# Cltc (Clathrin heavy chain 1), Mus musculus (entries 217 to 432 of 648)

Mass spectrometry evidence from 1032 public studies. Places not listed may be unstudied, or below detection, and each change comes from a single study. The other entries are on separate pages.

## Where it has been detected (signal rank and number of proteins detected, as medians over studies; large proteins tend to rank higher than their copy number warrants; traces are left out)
- cancer-associated fibroblasts  rank 160 of 5500 (1 study)
- thoracic aorta  rank 140 of 4400 (2 studies, 88 to 200)
- cone photoreceptors  rank 73 of 1100 (1 study)
- neural stem cells  rank 130 of 3600 (4 studies, 18 to 250)
- ileum  rank 88 of 1600 (3 studies, 37 to 120)
- CD4+ T cells  rank 180 of 6100 (9 studies, middle half 100 to 410)
- calvaria  rank 150 of 4600 (1 study)
- splenic CD4+ T cells  rank 93 of 1700 (1 study)
- preMegE bone marrow progenitors  rank 150 of 4200 (1 study)
- ear dermis  rank 100 of 2000 (1 study)
- forebrain excitatory neurons  rank 160 of 4700 (1 study)
- J774A.1 cells  rank 130 of 3200 (2 studies, 110 to 150)
- stomach  rank 200 of 7700 (3 studies, 180 to 210)
- embryonic fibroblasts  rank 160 of 4800 (26 studies, middle half 56 to 230)
- gonadal white adipocytes  rank 210 of 7600 (1 study)
- peritoneal macrophages  rank 200 of 6800 (1 study)
- BV-2 cells  rank 190 of 6000 (5 studies, 52 to 240)
- naive CD8+ T cells  rank 170 of 4700 (2 studies, 88 to 240)
- cortical projection neurons  rank 92 of 1400 (1 study)
- right atrium  rank 180 of 5500 (2 studies, 130 to 240)
- forearm bone  rank 200 of 6400 (1 study)
- glomerulus  rank 160 of 4200 (5 studies, 25 to 600)
- sciatic nerve  rank 190 of 5500 (6 studies, 14 to 280)
- left atrium  rank 180 of 5300 (2 studies, 120 to 250)
- lung tumor-derived cells  rank 110 of 1800 (1 study)
- colon enterocytes  rank 100 of 1500 (1 study)
- oocytes and preimplantation embryos  rank 140 of 2600 (1 study)
- ileum (Mus musculus with Schistosoma mansoni)  rank 87 of 1100 (1 study)
- muscle stem cells  rank 200 of 5900 (2 studies, 170 to 240)
- kidney cortex  rank 110 of 1700 (2 studies, 44 to 180)
- small intestine epithelium  rank 180 of 4200 (2 studies, 160 to 190)
- back skin dermis  rank 120 of 1900 (1 study)
- embryonic stem cells  rank 190 of 4900 (26 studies, middle half 45 to 290)
- bone marrow-derived macrophages (Mus musculus with Mycobacterium avium)  rank 130 of 2100 (1 study)
- jejunum  rank 180 of 4500 (4 studies, 21 to 730)
- large intestine  rank 240 of 7300 (1 study)
- activated T cells  rank 130 of 2300 (1 study)
- neuroblastoma tumor  rank 260 of 8200 (2 studies, 200 to 310)
- epididymal white adipose tissue  rank 190 of 4600 (4 studies, 35 to 350)
- Hoxb8-derived neutrophils  rank 180 of 3900 (1 study)
- bronchoalveolar lavage fluid  rank 120 of 1900 (2 studies, 110 to 140)
- femur  rank 230 of 6200 (1 study)
- embryonic heart ventricle  rank 65 of 500 (1 study)
- 3T3-L1 adipocytes  rank 160 of 3000 (1 study)
- colon secretory progenitor cells  rank 99 of 1100 (1 study)
- astrocytes  rank 240 of 6800 (2 studies, 21 to 470)
- paw skin  rank 250 of 6900 (2 studies, 240 to 250)
- CGR8 cells  rank 230 of 6000 (1 study)
- Pfa1 cells  rank 190 of 4100 (1 study)
- AML12 cells  rank 230 of 5600 (2 studies, 220 to 230)
- flexor digitorum brevis muscle  rank 120 of 1700 (1 study)
- pancreatic epithelial cells  rank 220 of 5400 (1 study)
- visceral adipose tissue  rank 240 of 6300 (2 studies, 170 to 320)
- pelvis  rank 240 of 6100 (1 study)
- liver  rank 210 of 4500 (93 studies, middle half 110 to 380)
- kidney tubules  rank 240 of 6100 (2 studies, 210 to 280)
- colon absorptive progenitor cells  rank 130 of 1600 (1 study)
- colon tuft cells  rank 90 of 830 (1 study)
- BMA3.1A7 cells  rank 230 of 5500 (1 study)
- skin  rank 160 of 2600 (4 studies, 92 to 460)
- type II pneumocytes  rank 130 of 1600 (1 study)
- induced regulatory T cells  rank 200 of 3800 (1 study)
- pancreatic cancer cells  rank 270 of 7100 (1 study)
- inhibitory forebrain neurons  rank 200 of 3800 (1 study)
- blood myeloid cells  rank 250 of 6000 (1 study)
- leukemia stem cells  rank 250 of 6100 (2 studies, 200 to 310)
- pre-B cells  rank 180 of 3000 (2 studies, 51 to 310)
- bone marrow  rank 170 of 2600 (5 studies, 45 to 320)
- Hoxb8-derived macrophages  rank 210 of 4300 (1 study)
- trachea  rank 120 of 1300 (1 study)
- cecal submucosal edema  rank 150 of 2100 (1 study)
- γδT17 cells  rank 260 of 6100 (1 study)
- superior mesenteric artery  rank 170 of 2400 (1 study)
- rod photoreceptors  rank 110 of 1100 (1 study)
- immortalized bone marrow-derived macrophages  rank 230 of 4400 (5 studies, 22 to 770)
- small cell lung cancer cells  rank 260 of 5700 (1 study)
- aorta  rank 180 of 2800 (6 studies, 6 to 340)
- cornea (Mus musculus with Homo sapiens)  rank 100 of 830 (1 study)
- nucleus pulposus  rank 230 of 4300 (1 study)
- embryonic cerebral cortex  rank 280 of 6200 (2 studies, 250 to 320)
- middle cerebral artery  rank 120 of 1100 (1 study)
- colon crypt stem cells  rank 150 of 1600 (1 study)
- MEF cells  rank 260 of 5100 (1 study)
- subcutaneous white adipose tissue  rank 300 of 6100 (3 studies, 100 to 300)
- adipose tissue  rank 310 of 6500 (1 study)
- hepatoma cells  rank 360 of 8600 (1 study)
- gonadal adipose tissue  rank 310 of 6400 (1 study)
- C2C12 myotubes  rank 240 of 3700 (4 studies, 110 to 440)
- CD8+ T cells  rank 320 of 6500 (15 studies, middle half 85 to 450)
- tendon  rank 210 of 3000 (2 studies, 210 to 220)
- carotid artery  rank 69 of 300 (1 study)
- pluripotent stem cells  rank 350 of 7000 (1 study)
- intestine  rank 320 of 6000 (4 studies, 81 to 540)
- mammary tumor cells  rank 230 of 2800 (2 studies, 49 to 400)
- intestinal dendritic cells  rank 100 of 580 (1 study)
- cornea  rank 140 of 1000 (2 studies, 97 to 180)
- pancreas  rank 230 of 2700 (5 studies, 24 to 340)
- heart left ventricle  rank 220 of 2500 (8 studies, middle half 130 to 270)
- lung adenocarcinoma cells  rank 330 of 5500 (1 study)
- pancreatic beta cells  rank 230 of 2700 (2 studies, 84 to 380)
- liver-recruited macrophages  rank 300 of 4600 (1 study)
- pancreatic cancer organoids  rank 320 of 5100 (1 study)
- small intestine  rank 320 of 5200 (3 studies, 280 to 470)
- small mesenteric artery  rank 150 of 1100 (1 study)
- rectus femoris muscle  rank 240 of 2700 (1 study)
- intestinal crypts  rank 290 of 3800 (2 studies, 45 to 540)
- sperm  rank 320 of 4200 (3 studies, 40 to 700)
- Hoxb8 progenitor cells  rank 340 of 4800 (1 study)
- Paneth cells  rank 340 of 4600 (1 study)
- Paneth cells (Mus musculus with Salmonella enterica)  rank 340 of 4600 (1 study)
- colonic mucus  rank 200 of 1500 (1 study)
- J774A.1 cells (Mus musculus with Mycobacterium smegmatis)  rank 110 of 430 (1 study)
- mast cells  rank 420 of 6600 (1 study)
- muscle  rank 150 of 840 (1 study)
- hepatocytes  rank 330 of 3900 (5 studies, 60 to 1500)
- Pfa1 embryonic fibroblasts  rank 230 of 1900 (1 study)
- right ventricle  rank 370 of 4800 (4 studies, 280 to 950)
- hematopoietic progenitor cells  rank 440 of 6600 (1 study)
- marginal zone B cells  rank 380 of 4900 (1 study)
- splenic marginal zone B cells  rank 390 of 4900 (1 study)
- abscess interface (Mus musculus with Staphylococcus aureus)  rank 270 of 2200 (1 study)
- left ventricle  rank 400 of 4700 (6 studies, 220 to 940)
- brown adipose tissue  rank 360 of 3800 (12 studies, middle half 190 to 440)
- GT1-7 cells  rank 370 of 3700 (1 study)
- cardiomyocytes  rank 240 of 1600 (4 studies, 180 to 370)
- heart  rank 350 of 3300 (37 studies, middle half 210 to 510)
- kidney abscess (Mus musculus with Staphylococcus aureus)  rank 280 of 2100 (1 study)
- hematopoietic stem cells  rank 250 of 1500 (3 studies, 81 to 260)
- prostate  rank 350 of 3100 (2 studies, 330 to 370)
- extensor digitorum longus muscle  rank 380 of 3400 (2 studies, 200 to 570)
- heart infarct border zone  rank 360 of 2900 (1 study)
- triceps brachii muscle  rank 300 of 2000 (1 study)
- bone marrow myeloid cells  rank 120 of 300 (1 study)
- MC3T3 cells  rank 160 of 480 (1 study)
- gonadal white adipose tissue  rank 240 of 1000 (1 study)
- humerus  rank 120 of 240 (1 study)
- cortical cultures  rank 410 of 2700 (2 studies, 45 to 770)
- bone marrow stromal cells  rank 220 of 800 (1 study)
- skeletal muscle  rank 470 of 3200 (16 studies, middle half 280 to 690)
- tear fluid  rank 310 of 1300 (2 studies, 240 to 390)
- Hepa 1-6 cells  rank 690 of 6100 (2 studies, 230 to 1100)
- primary hepatocytes  rank 620 of 4900 (2 studies, 240 to 1000)
- tibialis anterior muscle  rank 400 of 1900 (4 studies, 340 to 510)
- feces (microbial community with Mus musculus)  rank 260 of 750 (1 study)
- saliva  rank 510 of 2700 (1 study)
- soleus muscle  rank 520 of 2700 (9 studies, middle half 260 to 630)
- LSK hematopoietic stem and progenitor cells  rank 390 of 1500 (1 study)
- myeloid-derived suppressor cells  rank 190 of 340 (1 study)
- muscle-tendon junction  rank 600 of 3400 (1 study)
- C2C12 myoblasts  rank 420 of 1700 (1 study)
- gastrocnemius muscle  rank 680 of 3100 (6 studies, 490 to 910)
- quadriceps muscle  rank 720 of 3100 (3 studies, 360 to 750)
- intestinal juice  rank 250 of 360 (1 study)
- skeletal muscle fibers  rank 560 of 1700 (2 studies, 490 to 620)
- blood plasma  rank 460 of 1100 (3 studies, 160 to 600)
- urine  rank 340 of 580 (3 studies, 250 to 950)
- ascites  rank 630 of 1500 (2 studies, 580 to 680)
- cerebrospinal fluid  rank 800 of 1900 (4 studies, 210 to 950)
- hippocampal graft (Homo sapiens with Mus musculus)  rank 2300 of 7600 (1 study)
- renal proximal tubule cells  rank 1300 of 2000 (1 study)
- thalamus  rank 2800 of 5200 (2 studies, 14 to 5600)
- mammary xenograft tumor (Homo sapiens with Mus musculus)  rank 4800 of 8300 (1 study)

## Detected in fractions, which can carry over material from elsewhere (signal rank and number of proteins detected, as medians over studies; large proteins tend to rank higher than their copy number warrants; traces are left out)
- hippocampus, FACS-sorted mossy fiber synaptosomes  rank 2 of 2400 (1 study)
- TKE2 cells, extracellular vesicles  rank 2 of 1200 (1 study)
- striatum, crude synaptosomes  rank 2 of 830 (1 study)
- kidney, extracted fraction  rank 4 of 2300 (1 study)
- brain, synaptoneurosomes  rank 6 of 4300 (1 study)
- dermal microvascular endothelial cells, extracellular vesicles  rank 6 of 3300 (1 study)
- brain, synaptic vesicles  rank 6 of 3100 (1 study)
- brain, amyloid plaques  rank 3 of 610 (1 study)
- cortical neurons, membranes  rank 6 of 1900 (1 study)
- macrophages, ribosomes  rank 6 of 1400 (1 study)
- cerebral cortex, synaptic fraction  rank 7 of 1700 (1 study)
- striatum synaptosomes, synaptosomes  rank 9 of 2500 (1 study)
- MIN6 cells, extracellular vesicles  rank 6 of 1100 (1 study)
- cerebral cortex, synaptoneurosomes  rank 14 of 5500 (2 studies, 5 to 23)
- placenta, extracellular vesicles  rank 7 of 1200 (1 study)
- embryonic fibroblasts, membranes  rank 14 of 3700 (1 study)
- MH-S cells, extracellular vesicles  rank 16 of 4300 (1 study)
- spinal cord, insoluble fraction  rank 16 of 3800 (1 study)
- MC3T3-E1 cells, matrix vesicles  rank 11 of 1600 (1 study)
- forebrain, integral membranes  rank 13 of 1900 (1 study)
- T-cell blasts, T-cell immunological synaptosomes  rank 17 of 3300 (1 study)
- synaptosomes  rank 14 of 2300 (2 studies, 11 to 18)
- J774 macrophages, light membranes  rank 18 of 3100 (1 study)
- RAW264.7 osteoclast-like cells, extracellular vesicles  rank 8 of 610 (1 study)
- cerebral cortex, synaptosomes  rank 26 of 6400 (2 studies, 9 to 44)
- brain, synaptosomes  rank 15 of 1800 (1 study)
- cerebellar neurons, axons  rank 12 of 1100 (1 study)
- inferior colliculus, synaptosome-enriched P2 fraction  rank 26 of 4700 (1 study)
- brain, membranes  rank 23 of 3700 (4 studies, 18 to 66)
- primary myoblasts, cytoplasm  rank 25 of 3800 (1 study)
- brain, mitochondria  rank 22 of 2400 (3 studies, 19 to 150)
- epiblast stem cells, chromatin  rank 29 of 4000 (1 study)
- testis, 80S ribosomes  rank 18 of 1400 (1 study)
- urinary bladder, integral membranes  rank 21 of 1800 (1 study)
- lung, integral membranes  rank 23 of 2200 (1 study)
- striatum, synaptosomes  rank 32 of 4300 (2 studies, 24 to 41)
- intestinal organoids, mitochondria  rank 26 of 2700 (1 study)
- embryonic stem cells, cytosol  rank 29 of 3300 (1 study)
- kidney, integral membranes  rank 22 of 1700 (1 study)
- MIN6 cells, culture medium  rank 18 of 1100 (1 study)
- hippocampus, cytosol  rank 49 of 7800 (1 study)
- 4T1 cells, microvesicles  rank 12 of 460 (1 study)
- small intestinal epithelial cells, membranes  rank 45 of 6400 (1 study)
- cerebral cortex, cytosol  rank 51 of 8200 (1 study)
- cortical neuron neurites, neurites  rank 39 of 4500 (1 study)
- brain endothelial cells, extracellular vesicles  rank 41 of 4900 (1 study)
- cortical neuron soma, soma  rank 46 of 5800 (1 study)
- C2C12 cells, nucleus  rank 47 of 5800 (1 study)
- pancreas, soluble fraction  rank 39 of 4000 (1 study)
- cerebral cortex, synaptic membranes  rank 21 of 1100 (1 study)
- hippocampus, synaptosomes  rank 40 of 3900 (6 studies, 5 to 100)
- small intestine, extracellular vesicles  rank 19 of 900 (1 study)
- bone marrow-derived dendritic cells, phagosomes  rank 32 of 2300 (1 study)
- bone marrow-derived macrophages, extracellular vesicles  rank 20 of 830 (1 study)